# Proteome of human SKOV-3 ovarian cancer cells grown as monolayers in standard medium (rows 1–279 of 3907)

SKOV-3 is a widely used human ovarian cancer cell line. Here the cells were grown as flat monolayers in standard culture medium, and whole-cell lysates were analysed by label-free mass spectrometry. This culture is the baseline for comparison with cells grown in patient ascites fluid.

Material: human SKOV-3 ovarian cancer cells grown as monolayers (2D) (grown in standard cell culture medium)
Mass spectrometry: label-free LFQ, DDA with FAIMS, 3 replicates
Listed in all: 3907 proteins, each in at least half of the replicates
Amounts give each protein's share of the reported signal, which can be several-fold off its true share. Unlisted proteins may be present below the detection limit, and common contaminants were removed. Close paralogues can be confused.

Neuroblast differentiation-associated protein AHNAK (AHNAK): 29000 ppm; Vimentin (VIM): 29000 ppm; Histone H2B type 1-C/E/F/G/I (H2BC4/H2BC12/H2BC12L/…): 17000 ppm; Actin, cytoplasmic 2 (ACTG1/ACTB): 15000 ppm; Histone H4 (H4C1): 14000 ppm; Filamin-A (FLNA): 14000 ppm; Plectin (PLEC): 13000 ppm; Peroxiredoxin-1 (PRDX1): 11000 ppm; Histone H1.2 (H1-2): 11000 ppm; Histone H2A type 1-J (H2AC14/H2AC12/H2AJ/…): 9500 ppm; Myosin-9 (MYH9): 9400 ppm; Annexin A2 (ANXA2/ANXA2P2): 8900 ppm; Alpha-enolase (ENO1): 8200 ppm; Elongation factor 1-alpha 1 (EEF1A1/EEF1A1P5): 7800 ppm; Fructose-bisphosphate aldolase A (ALDOA): 6900 ppm.
Prelamin-A/C (LMNA): 6800 ppm; Tubulin beta-4B chain (TUBB4B): 6500 ppm; Protein S100-A4 (S100A4): 6300 ppm; Heat shock protein HSP 90-beta (HSP90AB1): 6200 ppm; Cofilin-1 (CFL1): 6100 ppm; Alpha-actinin-4 (ACTN4): 6000 ppm; Endoplasmic reticulum chaperone BiP (HSPA5): 5700 ppm; Heterogeneous nuclear ribonucleoprotein A1 (HNRNPA1): 5600 ppm; Ezrin (EZR): 5600 ppm; Heat shock cognate 71 kDa protein (HSPA8): 5400 ppm; Moesin (MSN): 5300 ppm; Pyruvate kinase PKM (PKM): 5200 ppm; Annexin A1 (ANXA1): 4700 ppm; Tropomyosin alpha-4 chain (TPM4): 4300 ppm; Heterogeneous nuclear ribonucleoproteins A2/B1 (HNRNPA2B1): 4300 ppm.
Filamin-B (FLNB): 4200 ppm; Peptidyl-prolyl cis-trans isomerase A (PPIA): 4100 ppm; Heterogeneous nuclear ribonucleoprotein M (HNRNPM): 4000 ppm; Exportin-2 (CSE1L): 3900 ppm; Transitional endoplasmic reticulum ATPase (VCP): 3800 ppm; 14-3-3 protein zeta/delta (YWHAZ): 3800 ppm; Transketolase (TKT): 3800 ppm; 10 kDa heat shock protein, mitochondrial (HSPE1): 3800 ppm; Nucleolin (NCL): 3700 ppm; Endoplasmin (HSP90B1): 3700 ppm; Thymosin beta-10 (TMSB10): 3600 ppm; 60 kDa heat shock protein, mitochondrial (HSPD1): 3400 ppm; Vinculin (VCL): 3300 ppm; Triosephosphate isomerase (TPI1): 3300 ppm; Nucleoside diphosphate kinase B (NME2/NME2P1): 3300 ppm.
Nucleophosmin (NPM1): 3200 ppm; Talin-1 (TLN1): 3200 ppm; Annexin A5 (ANXA5): 3200 ppm; Glyceraldehyde-3-phosphate dehydrogenase (GAPDH): 3200 ppm; High mobility group protein B1 (HMGB1/HMGB1P1): 3200 ppm; Keratin, type II cytoskeletal 8 (KRT8): 3200 ppm; Transgelin-2 (TAGLN2): 3200 ppm; Protein disulfide-isomerase A3 (PDIA3): 3100 ppm; L-lactate dehydrogenase A chain (LDHA): 3100 ppm; Protein AHNAK2 (AHNAK2): 3100 ppm; Non-POU domain-containing octamer-binding protein (NONO): 3000 ppm; Heterogeneous nuclear ribonucleoprotein A3 (HNRNPA3): 3000 ppm; Keratin, type I cytoskeletal 19 (KRT19): 2900 ppm; Elongation factor 2 (EEF2): 2900 ppm; Profilin-1 (PFN1): 2800 ppm.
Calreticulin (CALR): 2800 ppm; Small ribosomal subunit protein eS1 (RPS3A): 2700 ppm; Protein disulfide-isomerase (P4HB): 2700 ppm; Phosphoglycerate kinase 1 (PGK1): 2700 ppm; Thymosin beta-4 (TMSB4X): 2700 ppm; Peptidyl-prolyl cis-trans isomerase B (PPIB): 2700 ppm; Keratin, type I cytoskeletal 18 (KRT18): 2600 ppm; Heat shock protein HSP 90-alpha (HSP90AA1): 2600 ppm; Thioredoxin (TXN): 2600 ppm; Spectrin alpha chain, non-erythrocytic 1 (SPTAN1): 2500 ppm; Heterogeneous nuclear ribonucleoprotein D0 (HNRNPD): 2500 ppm; Stress-induced-phosphoprotein 1 (STIP1): 2500 ppm; Heterogeneous nuclear ribonucleoprotein K (HNRNPK): 2400 ppm; Small ribosomal subunit protein eS19 (RPS19): 2400 ppm; ATP synthase F(1) complex subunit alpha, mitochondrial (ATP5F1A): 2400 ppm.
Large ribosomal subunit protein P2 (RPLP2): 2400 ppm; Ribosome-binding protein 1 (RRBP1): 2300 ppm; LIM and SH3 domain protein 1 (LASP1): 2200 ppm; Elongation factor 1-delta (EEF1D): 2200 ppm; Stress-70 protein, mitochondrial (HSPA9): 2100 ppm; Spectrin beta chain, non-erythrocytic 1 (SPTBN1): 2100 ppm; Heat shock protein beta-1 (HSPB1): 2100 ppm; Microtubule-associated protein 1B (MAP1B): 2100 ppm; Small ribosomal subunit protein uS11 (RPS14): 2100 ppm; ATP synthase F(1) complex subunit beta, mitochondrial (ATP5F1B): 2000 ppm; Heterogeneous nuclear ribonucleoproteins C1/C2 (HNRNPC): 2000 ppm; Histone H2B type 2-E (H2BC21/H2BC11/H2BC17/…): 2000 ppm; Large ribosomal subunit protein uL4 (RPL4): 2000 ppm; Caveolae-associated protein 1 (CAVIN1): 2000 ppm; HLA class I histocompatibility antigen, A alpha chain (HLA-A): 1900 ppm.
Small ribosomal subunit protein eS8 (RPS8): 1900 ppm; Splicing factor, proline- and glutamine-rich (SFPQ): 1900 ppm; Kinectin (KTN1): 1900 ppm; Polyadenylate-binding protein 1 (PABPC1/PABPC3): 1900 ppm; Histone H1.5 (H1-5): 1800 ppm; Prothymosin alpha (PTMA): 1800 ppm; Tubulin alpha-1C chain (TUBA1C): 1800 ppm; Probable ATP-dependent RNA helicase DDX5 (DDX5): 1800 ppm; Myosin light polypeptide 6 (MYL6): 1800 ppm; Ubiquitin-ribosomal protein eS31 fusion protein (RPS27A): 1700 ppm; Annexin A4 (ANXA4): 1700 ppm; Elongation factor 1-gamma (EEF1G): 1700 ppm; Large ribosomal subunit protein uL18 (RPL5): 1700 ppm; Large ribosomal subunit protein eL13 (RPL13): 1700 ppm; Small ribosomal subunit protein uS13 (RPS18): 1700 ppm.
Keratin, type II cytoskeletal 7 (KRT7): 1700 ppm; Heterogeneous nuclear ribonucleoprotein U (HNRNPU): 1600 ppm; Small ribosomal subunit protein eS6 (RPS6): 1600 ppm; Galectin-1 (LGALS1): 1600 ppm; Large ribosomal subunit protein uL1 (RPL10A): 1600 ppm; Small ribosomal subunit protein eS4, X isoform (RPS4X/RPS4Y1): 1600 ppm; Small ribosomal subunit protein uS10 (RPS20): 1600 ppm; Integrin beta-1 (ITGB1): 1600 ppm; Lamin-B1 (LMNB1): 1600 ppm; Phosphatidylethanolamine-binding protein 1 (PEBP1): 1500 ppm; Carbonyl reductase [NADPH] 1 (CBR1): 1500 ppm; Small ribosomal subunit protein eS10 (RPS10/RPS10P5): 1500 ppm; Protein disulfide-isomerase A6 (PDIA6): 1500 ppm; Translationally-controlled tumor protein (TPT1): 1500 ppm; Small ribosomal subunit protein eS12 (RPS12): 1500 ppm.
Transcription intermediary factor 1-beta (TRIM28): 1500 ppm; Small ribosomal subunit protein eS17 (RPS17): 1400 ppm; Calnexin (CANX): 1400 ppm; Large ribosomal subunit protein eL29 (RPL29): 1400 ppm; Receptor tyrosine-protein kinase erbB-2 (ERBB2): 1400 ppm; Alpha-actinin-1 (ACTN1): 1400 ppm; Heterogeneous nuclear ribonucleoprotein Q (SYNCRIP): 1400 ppm; Heat shock 70 kDa protein 1B (HSPA1B/HSPA1A): 1400 ppm; Small ribosomal subunit protein uS5 (RPS2): 1400 ppm; Heterogeneous nuclear ribonucleoprotein H (HNRNPH1): 1400 ppm; Epidermal growth factor receptor kinase substrate 8-like protein 2 (EPS8L2): 1400 ppm; Cytoskeleton-associated protein 4 (CKAP4): 1400 ppm; Cathepsin B (CTSB): 1300 ppm; Glucosidase 2 subunit beta (PRKCSH): 1300 ppm; Large ribosomal subunit protein uL24 (RPL26): 1300 ppm.
Tropomyosin alpha-3 chain (TPM3): 1300 ppm; Hsc70-interacting protein (ST13/ST13P5/ST13P4): 1300 ppm; Proliferation-associated protein 2G4 (PA2G4): 1300 ppm; RNA-binding protein FUS (FUS): 1300 ppm; Far upstream element-binding protein 2 (KHSRP): 1300 ppm; Src substrate cortactin (CTTN): 1300 ppm; Matrin-3 (MATR3): 1200 ppm; GTP-binding nuclear protein Ran (RAN): 1200 ppm; Glutaminase kidney isoform, mitochondrial (GLS): 1200 ppm; Brain acid soluble protein 1 (BASP1): 1200 ppm; Small ribosomal subunit protein eS25 (RPS25): 1200 ppm; Macrophage migration inhibitory factor (MIF): 1200 ppm; Lamin-B2 (LMNB2): 1200 ppm; Prosaposin (PSAP): 1200 ppm; Microtubule-associated protein 4 (MAP4): 1200 ppm.
Heterogeneous nuclear ribonucleoprotein L (HNRNPL): 1200 ppm; Adenylyl cyclase-associated protein 1 (CAP1): 1200 ppm; Parkinson disease protein 7 (PARK7): 1200 ppm; Eukaryotic translation initiation factor 4 gamma 1 (EIF4G1): 1200 ppm; Large ribosomal subunit protein eL6 (RPL6): 1200 ppm; Small ribosomal subunit protein eS21 (RPS21): 1200 ppm; Large ribosomal subunit protein eL19 (RPL19): 1200 ppm; 14-3-3 protein sigma (SFN): 1200 ppm; Protein disulfide-isomerase A4 (PDIA4): 1200 ppm; RNA-binding motif protein, X chromosome (RBMX): 1200 ppm; Fatty acid-binding protein 5 (FABP5): 1200 ppm; Proteasome subunit alpha type-1 (PSMA1): 1100 ppm; Hepatoma-derived growth factor (HDGF): 1100 ppm; Signal recognition particle 9 kDa protein (SRP9): 1100 ppm; Large ribosomal subunit protein uL22 (RPL17): 1100 ppm.
Coactosin-like protein (COTL1): 1100 ppm; Protein S100-A6 (S100A6): 1100 ppm; Cysteine-rich protein 2 (CRIP2): 1100 ppm; SERPINE1 mRNA-binding protein 1 (SERBP1): 1100 ppm; Perilipin-3 (PLIN3): 1100 ppm; Y-box-binding protein 1 (YBX1): 1100 ppm; Stathmin (STMN1): 1100 ppm; Eukaryotic translation initiation factor 4H (EIF4H): 1100 ppm; Small ribosomal subunit protein uS19 (RPS15): 1100 ppm; Poly [ADP-ribose] polymerase 1 (PARP1): 1000 ppm; Probable ATP-dependent RNA helicase DDX17 (DDX17): 1000 ppm; High mobility group protein B2 (HMGB2): 1000 ppm; Large ribosomal subunit protein uL5 (RPL11): 1000 ppm; Superoxide dismutase [Mn], mitochondrial (SOD2): 1000 ppm; Malate dehydrogenase, mitochondrial (MDH2): 1000 ppm.
Poly(rC)-binding protein 1 (PCBP1): 1000 ppm; Small ribosomal subunit protein uS9 (RPS16): 1000 ppm; Large ribosomal subunit protein eL24 (RPL24): 1000 ppm; Rab GDP dissociation inhibitor beta (GDI2): 1000 ppm; Nascent polypeptide-associated complex subunit alpha, muscle-specific form (NACA): 1000 ppm; Heterogeneous nuclear ribonucleoprotein D-like (HNRNPDL): 1000 ppm; Interleukin enhancer-binding factor 3 (ILF3): 1000 ppm; Small ribosomal subunit protein eS28 (RPS28): 990 ppm; Large ribosomal subunit protein eL18 (RPL18): 980 ppm; Cytoplasmic dynein 1 heavy chain 1 (DYNC1H1): 970 ppm; Peroxiredoxin-2 (PRDX2): 970 ppm; Histone H3.2 (H3C15/H3C1/H3-4/…): 960 ppm; Glutathione S-transferase P (GSTP1): 960 ppm; 14-3-3 protein epsilon (YWHAE): 960 ppm; Serine/arginine-rich splicing factor 1 (SRSF1): 950 ppm.
Histone H2A.V (H2AZ2/H2AZ1): 950 ppm; Sodium/potassium-transporting ATPase subunit alpha-1 (ATP1A1): 950 ppm; Nuclear mitotic apparatus protein 1 (NUMA1): 950 ppm; RNA-binding protein Raly (RALY): 950 ppm; Large ribosomal subunit protein eL21 (RPL21): 940 ppm; Band 4.1-like protein 2 (EPB41L2): 940 ppm; Transgelin (TAGLN): 930 ppm; ATP-dependent RNA helicase DDX3X (DDX3X/DDX3Y): 930 ppm; Large ribosomal subunit protein eL8 (RPL7A): 930 ppm; 26S proteasome regulatory subunit 4 (PSMC1): 930 ppm; Progranulin (GRN): 920 ppm; Heat shock 70 kDa protein 4 (HSPA4): 920 ppm; Large ribosomal subunit protein uL2 (RPL8): 920 ppm; X-ray repair cross-complementing protein 6 (XRCC6): 920 ppm; Guanine nucleotide-binding protein G(I)/G(S)/G(O) subunit gamma-12 (GNG12): 910 ppm.
6-phosphogluconate dehydrogenase, decarboxylating (PGD): 910 ppm; Metallothionein-2 (MT2A/MT1G): 910 ppm; Peptidyl-prolyl cis-trans isomerase FKBP1A (FKBP1A): 900 ppm; Rho GDP-dissociation inhibitor 1 (ARHGDIA): 900 ppm; Small ribosomal subunit protein uS12 (RPS23): 900 ppm; Eukaryotic translation initiation factor 2 subunit 2 (EIF2S2): 890 ppm; Large ribosomal subunit protein uL14 (RPL23): 890 ppm; Proteasome activator complex subunit 1 (PSME1): 890 ppm; Non-selective voltage-gated ion channel VDAC1 (VDAC1): 880 ppm; Aldo-keto reductase family 1 member C1 (AKR1C1): 870 ppm; Large ribosomal subunit protein eL36 (RPL36): 870 ppm; Catenin alpha-1 (CTNNA1): 870 ppm; Nucleoprotein TPR (TPR): 860 ppm; Small ribosomal subunit protein uS17 (RPS11): 860 ppm; Destrin (DSTN): 850 ppm.
Small ribosomal subunit protein uS2 (RPSA): 850 ppm; Large ribosomal subunit protein uL3 (RPL3): 850 ppm; Large ribosomal subunit protein uL16 (RPL10): 850 ppm; Chloride intracellular channel protein 1 (CLIC1): 840 ppm; T-complex protein 1 subunit gamma (CCT3): 830 ppm; Serine/arginine-rich splicing factor 7 (SRSF7): 820 ppm; Desmoplakin (DSP): 820 ppm; Transforming protein RhoA (RHOA): 810 ppm; Phosphoglycerate mutase 1 (PGAM1): 800 ppm; Ubiquitin-like modifier-activating enzyme 1 (UBA1): 790 ppm; High mobility group protein HMG-I/HMG-Y (HMGA1): 790 ppm; Fascin (FSCN1): 790 ppm; Bifunctional purine biosynthesis protein ATIC (ATIC): 780 ppm; Heterogeneous nuclear ribonucleoprotein R (HNRNPR): 780 ppm; PDZ and LIM domain protein 5 (PDLIM5): 780 ppm.
Small ribosomal subunit protein uS15 (RPS13): 770 ppm; Splicing factor 3B subunit 2 (SF3B2): 760 ppm; Serine/arginine-rich splicing factor 2 (SRSF2): 760 ppm; Small ribosomal subunit protein uS8 (RPS15A): 760 ppm; DNA repair nuclease/redox regulator APEX1 (APEX1): 750 ppm; Tubulin-specific chaperone A (TBCA): 750 ppm; SH3 domain-binding glutamic acid-rich-like protein 3 (SH3BGRL3): 750 ppm; Calcyclin-binding protein (CACYBP): 740 ppm; Septin-9 (SEPTIN9): 740 ppm; T-complex protein 1 subunit beta (CCT2): 740 ppm; Lactoylglutathione lyase (GLO1): 740 ppm; Large ribosomal subunit protein uL11 (RPL12): 730 ppm; CD44 antigen (CD44): 730 ppm; Nuclear transport factor 2 (NUTF2): 730 ppm; Non-selective voltage-gated ion channel VDAC2 (VDAC2): 730 ppm.
Proteasome subunit alpha type-5 (PSMA5): 730 ppm; Neutral alpha-glucosidase AB (GANAB): 720 ppm; Annexin A3 (ANXA3): 720 ppm; Heterogeneous nuclear ribonucleoprotein A/B (HNRNPAB): 720 ppm; Barrier-to-autointegration factor (BANF1): 720 ppm; Clathrin heavy chain 1 (CLTC): 720 ppm; Jupiter microtubule associated homolog 2 (JPT2): 720 ppm; Protein SET (SET/SETSIP): 720 ppm; Amino acid transporter heavy chain SLC3A2 (SLC3A2): 710 ppm; U1 small nuclear ribonucleoprotein 70 kDa (SNRNP70): 710 ppm; Kinesin-1 heavy chain (KIF5B): 710 ppm; Cathepsin D (CTSD): 710 ppm; Transaldolase (TALDO1): 710 ppm; Eukaryotic translation initiation factor 3 subunit A (EIF3A): 710 ppm; Copper transport protein ATOX1 (ATOX1): 710 ppm.
Thyroid hormone receptor-associated protein 3 (THRAP3): 700 ppm; 26S proteasome regulatory subunit 10B (PSMC6): 700 ppm; T-complex protein 1 subunit epsilon (CCT5): 700 ppm; Ras GTPase-activating protein-binding protein 1 (G3BP1): 690 ppm; Histone-binding protein RBBP4 (RBBP4): 690 ppm; UDP-glucose 6-dehydrogenase (UGDH): 690 ppm; rRNA 2'-O-methyltransferase fibrillarin (FBL): 690 ppm; Bifunctional glutamate/proline--tRNA ligase (EPRS1): 680 ppm; Endoplasmic reticulum resident protein 29 (ERP29): 680 ppm.

Cytoskeletal and scaffold proteins lead the list, including AHNAK, vimentin, actin, filamin A and plectin, together with histones and glycolytic enzymes. High vimentin and S100A4 alongside keratin 8 fit the partly mesenchymal character of SKOV-3.